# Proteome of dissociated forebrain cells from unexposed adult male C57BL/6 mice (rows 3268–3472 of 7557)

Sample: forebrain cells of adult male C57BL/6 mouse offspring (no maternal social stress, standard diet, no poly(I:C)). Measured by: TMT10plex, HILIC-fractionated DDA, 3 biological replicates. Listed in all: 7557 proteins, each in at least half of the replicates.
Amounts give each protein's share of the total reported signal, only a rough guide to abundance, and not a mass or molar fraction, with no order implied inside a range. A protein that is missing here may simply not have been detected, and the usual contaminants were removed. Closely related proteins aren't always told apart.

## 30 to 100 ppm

| Gene | Name |
| --- | --- |
| 5031439G07Rik | Uncharacterized protein KIAA0930 homolog |
| Aarsd1 | Alanyl-tRNA editing protein Aarsd1 |
| Abhd4 | (Lyso)-N-acylphosphatidylethanolamine lipase |
| Abhd6 | Monoacylglycerol lipase ABHD6 |
| Adck1 | AarF domain-containing protein kinase 1 |
| Adi1 | Acireductone dioxygenase |
| Aftph | Aftiphilin |
| Ampd3 | AMP deaminase 3 |
| Aplp2 | Amyloid beta precursor like protein 2 |
| Arhgap23 | Rho GTPase-activating protein 23 |
| Arsg | Arylsulfatase G |
| Atp7a | Copper-transporting ATPase 1 |
| Bcar1 | Breast cancer anti-estrogen resistance protein 1 |
| Bckdhb | 2-oxoisovalerate dehydrogenase subunit beta, mitochondrial |
| Bcl2l13 | Bcl-2-like protein 13 |
| Bcs1l | Mitochondrial chaperone BCS1 |
| Btf3 | Transcription factor BTF3 |
| Cacna2d3 | Voltage-dependent calcium channel subunit alpha-2/delta-3 |
| Cav2 | Caveolin-2 |
| Cdc42ep1 | Cdc42 effector protein 1 |
| Cep131 | Centrosomal protein of 131 kDa |
| Cep97 | Centrosomal protein of 97 kDa |
| Chmp1b1/Chmp1b2 | Charged multivesicular body protein 1B1 |
| Cisd2 | CDGSH iron-sulfur domain-containing protein 2 |
| Cisd3 | CDGSH iron-sulfur domain-containing protein 3, mitochondrial |
| Clec16a | Protein CLEC16A |
| Cmbl | Carboxymethylenebutenolidase homolog |
| Cmtm6 | CKLF-like MARVEL transmembrane domain-containing protein 6 |
| Cog2 | Conserved oligomeric Golgi complex subunit 2 |
| Cog7 | Conserved oligomeric Golgi complex subunit 7 |
| Col4a2 | Collagen alpha-2(IV) chain |
| Col6a2 | Collagen alpha-2(VI) chain |
| Coq7 | NADPH-dependent 3-demethoxyubiquinone 3-hydroxylase, mitochondrial |
| Cstf1 | Cleavage stimulation factor subunit 1 |
| Cybc1 | Cytochrome b-245 chaperone 1 |
| Dap | Death-associated protein 1 |
| Dars2 | Aspartate--tRNA ligase, mitochondrial |
| Dcakd | Dephospho-CoA kinase domain-containing protein |
| Ddhd2 | Triacylglycerol hydrolase DDHD2 |
| Dhx36 | ATP-dependent DNA/RNA helicase DHX36 |
| Dync2li1 | Cytoplasmic dynein 2 light intermediate chain 1 |
| Ecsit | Evolutionarily conserved signaling intermediate in Toll pathway, mitochondrial |
| Eef1e1 | Eukaryotic translation elongation factor 1 epsilon-1 |
| Eif2ak2 | Interferon-induced, double-stranded RNA-activated protein kinase |
| Eif3k | Eukaryotic translation initiation factor 3 subunit K |
| Emc2 | ER membrane protein complex subunit 2 |
| Emc8 | ER membrane protein complex subunit 8 |
| Fads1 | Acyl-CoA (8-3)-desaturase |
| Faim | Fas apoptotic inhibitory molecule 1 |
| Fgd2 | FYVE, RhoGEF and PH domain-containing protein 2 |
| Fgd5 | FYVE, RhoGEF and PH domain-containing protein 5 |
| Fundc2 | FUN14 domain-containing protein 2 |
| Glrx | Glutaredoxin-1 |
| Gpkow | G-patch domain and KOW motifs-containing protein |
| Gpr158 | Metabotropic glycine receptor |
| Gtf2a1 | Transcription initiation factor IIA subunit 1 |
| Gtf2b | Transcription initiation factor IIB |
| H6pd | GDH/6PGL endoplasmic bifunctional protein |
| Hebp1 | Heme-binding protein 1 |
| Hectd3 | E3 ubiquitin-protein ligase HECTD3 |
| Hpcal4 | Hippocalcin-like protein 4 |
| Hycc2 | Hyccin 2 |
| Ilkap | Integrin-linked kinase-associated serine/threonine phosphatase 2C |
| Inpp4a | Inositol polyphosphate-4-phosphatase type I A |
| Ipo4 | Importin-4 |
| Isca2 | Iron-sulfur cluster assembly 2 homolog, mitochondrial |
| Itm2c | Integral membrane protein 2C |
| Kctd16 | BTB/POZ domain-containing protein KCTD16 |
| Lancl1 | Glutathione S-transferase LANCL1 |
| Ldb3 | LIM domain-binding protein 3 |
| Lemd3 | Inner nuclear membrane protein Man1 |
| Leo1 | RNA polymerase-associated protein LEO1 |
| Lig3 | DNA ligase 3 |
| Lmod1 | Leiomodin-1 |
| Lsp1 | Lymphocyte-specific protein 1 |
| Ltn1 | E3 ubiquitin-protein ligase listerin |
| Ly75 | Lymphocyte antigen 75 |
| Maged2 | Melanoma-associated antigen D1 |
| Man1b1 | Endoplasmic reticulum mannosyl-oligosaccharide 1,2-alpha-mannosidase |
| Map1lc3a | Microtubule-associated protein 1 light chain 3 alpha |
| Mcam | Cell surface glycoprotein MUC18 |
| Mcc | Mutated in colorectal cancers |
| Mcm3ap | Germinal-center associated nuclear protein |
| Mepce | 7SK snRNA methylphosphate capping enzyme |
| Mgat1 | Alpha-1,3-mannosyl-glycoprotein 2-beta-N-acetylglucosaminyltransferase |
| Mien1 | Migration and invasion enhancer 1 |
| Mier1 | Mesoderm induction early response protein 1 |
| Mipep | Mitochondrial intermediate peptidase |
| Mlf1 | Myeloid leukemia factor 1 |
| Mov10 | Putative helicase MOV-10 |
| Mrpl3 | Large ribosomal subunit protein uL3m |
| Mrpl37 | Large ribosomal subunit protein mL37 |
| Mrpl39 | Large ribosomal subunit protein mL39 |
| Mrpl45 | Large ribosomal subunit protein mL45 |
| Mrps22 | Small ribosomal subunit protein mS22 |
| Mrps31 | Small ribosomal subunit protein mS31 |
| Mrps35 | Small ribosomal subunit protein mS35 |
| Mrps5 | Small ribosomal subunit protein uS5m |
| Mrrf | Ribosome-recycling factor, mitochondrial |
| Mrto4 | mRNA turnover protein 4 homolog |
| Mtcl2 | Microtubule cross-linking factor 2 |
| Mtmr12 | Myotubularin-related protein 12 |
| Mtnd5 | NADH-ubiquinone oxidoreductase chain 5 |
| Mtres1 | Mitochondrial transcription rescue factor 1 |
| Mvd | Diphosphomevalonate decarboxylase |
| Naa35 | N-alpha-acetyltransferase 35, NatC auxiliary subunit |
| Nacc1 | Nucleus accumbens-associated protein 1 |
| Nat2 | Arylamine N-acetyltransferase 2 |
| Ncor2 | Nuclear receptor corepressor 2 |
| Ndc1 | Nucleoporin NDC1 |
| Ndufaf4 | NADH dehydrogenase [ubiquinone] 1 alpha subcomplex assembly factor 4 |
| Ndufaf7 | Protein arginine methyltransferase NDUFAF7, mitochondrial |
| Nf2 | Merlin |
| Ngly1 | Peptide-N(4)-(N-acetyl-beta-glucosaminyl)asparagine amidase |
| Nid2 | Nidogen-2 |
| Nt5c3b | 7-methylguanosine phosphate-specific 5'-nucleotidase |
| Nudcd2 | NudC domain-containing protein 2 |
| Nudt3 | Diphosphoinositol polyphosphate phosphohydrolase 1 |
| Nup88 | Nuclear pore complex protein Nup88 |
| Odad4 | Outer dynein arm-docking complex subunit 4 |
| Opalin | Opalin |
| P2ry12 | P2Y purinoceptor 12 |
| Pacs2 | Phosphofurin acidic cluster sorting protein 2 |
| Pacsin3 | Protein kinase C and casein kinase II substrate protein 3 |
| Pafah1b3 | Platelet-activating factor acetylhydrolase IB subunit alpha1 |
| Paox | Peroxisomal N(1)-acetyl-spermine/spermidine oxidase |
| Pard3 | Partitioning defective 3 homolog |
| Pawr | PRKC apoptosis WT1 regulator protein |
| Pcif1 | mRNA (2'-O-methyladenosine-N(6)-)-methyltransferase |
| Pcyox1l | Prenylcysteine oxidase 1-like |
| Pde1a | Dual specificity calcium/calmodulin-dependent 3',5'-cyclic nucleotide phosphodiesterase 1A |
| Pdpk1 | 3-phosphoinositide-dependent protein kinase 1 |
| Pfkfb2 | 6-phosphofructo-2-kinase/fructose-2,6-bisphosphatase 2 |
| Plxna1 | Plexin-A1 |
| Poglut1 | Protein O-glucosyltransferase 1 |
| Poglut3 | Protein O-glucosyltransferase 3 |
| Polr2g | DNA-directed RNA polymerase II subunit RPB7 |
| Ppp2r5b | Serine/threonine-protein phosphatase 2A 56 kDa regulatory subunit beta isoform |
| Prxl2b | Prostamide/prostaglandin F synthase |
| Ptgr1 | Prostaglandin reductase 1 |
| Ptpn9 | Tyrosine-protein phosphatase non-receptor type 9 |
| Pum1 | Pumilio homolog 1 |
| Ralb | Ras-related protein Ral-B |
| Ralgapb | Ral GTPase-activating protein subunit beta |
| Rasal2 | RAS protein activator like 2 |
| Rbm5 | RNA-binding protein 5 |
| Rbpms | RNA-binding protein with multiple splicing |
| Rdh14 | Retinol dehydrogenase 14 |
| Rexo2 | Oligoribonuclease, mitochondrial |
| Rhot2 | Mitochondrial Rho GTPase 2 |
| Rnf14 | E3 ubiquitin-protein ligase RNF14 |
| Rogdi | Protein rogdi homolog |
| Rsl1d1 | Ribosomal L1 domain-containing protein 1 |
| Rusf1 | RUS family member 1 |
| S100a8 | Protein S100-A8 |
| Scly | Selenocysteine lyase |
| Scyl1 | N-terminal kinase-like protein |
| Sec24a | Protein transport protein Sec24A |
| Seh1l | Nucleoporin SEH1 |
| Sipa1 | Signal-induced proliferation-associated protein 1 |
| Slc4a5 | Electrogenic sodium bicarbonate cotransporter 4 |
| Slc6a17 | Sodium-dependent neutral amino acid transporter SLC6A17 |
| Slc7a2 | Cationic amino acid transporter 2 |
| Slfn5 | Schlafen family member 5 |
| Smpd1 | Sphingomyelin phosphodiesterase |
| Snrpd1 | Small nuclear ribonucleoprotein Sm D1 |
| Spryd4 | SPRY domain-containing protein 4 |
| Srp14 | Signal recognition particle 14 kDa protein |
| Srsf11 | Serine and arginine-rich splicing factor 11 |
| Stk38 | Serine/threonine-protein kinase 38 |
| Stx3 | Syntaxin-3 |
| Tapbp | Tapasin |
| Tbc1d4 | TBC1 domain family member 4 |
| Tbc1d8b | TBC1 domain family member 8B |
| Tbl2 | Transducin beta-like protein 2 |
| Tceal5 | Transcription elongation factor A protein-like 5 |
| Tdrkh | Tudor and KH domain-containing protein |
| Tfip11 | Tuftelin-interacting protein 11 |
| Thoc3 | THO complex subunit 3 |
| Thumpd3 | tRNA (guanine(6)-N(2))-methyltransferase THUMP3 |
| Tle3 | Transducin-like enhancer protein 3 |
| Tp53bp1 | TP53-binding protein 1 |
| Tp53bp2 | Apoptosis-stimulating of p53 protein 2 |
| Tpk1 | Thiamine pyrophosphokinase 1 |
| Trim12a | Tripartite motif-containing protein 12A |
| Trmt6 | tRNA (adenine(58)-N(1))-methyltransferase non-catalytic subunit TRM6 |
| Tsc2 | Tuberin |
| Tubgcp3 | Gamma-tubulin complex component 3 |
| Txlna | Alpha-taxilin |
| Txn2 | Thioredoxin, mitochondrial |
| Ube4b | Ubiquitin conjugation factor E4 B |
| Ubp1 | Upstream-binding protein 1 |
| Ubr1 | E3 ubiquitin-protein ligase UBR1 |
| Ubxn1 | UBX domain-containing protein 1 |
| Usp10 | Ubiquitin carboxyl-terminal hydrolase 10 |
| Vamp7 | Vesicle-associated membrane protein 7 |
| Wasf3 | Actin-binding protein WASF3 |
| Wdr12 | Ribosome biogenesis protein WDR12 |
| Wdr33 | pre-mRNA 3' end processing protein WDR33 |
| Yars2 | Tyrosine--tRNA ligase, mitochondrial |
| Yy1/Yy2 | Transcriptional repressor protein YY1 |
| Zc3h11a | Zinc finger CCCH domain-containing protein 11A |
| Zc3h14 | Zinc finger CCCH domain-containing protein 14 |
| Zdhhc17 | Palmitoyltransferase ZDHHC17 |
| Zzef1 | Zinc finger ZZ-type and EF-hand domain-containing protein 1 |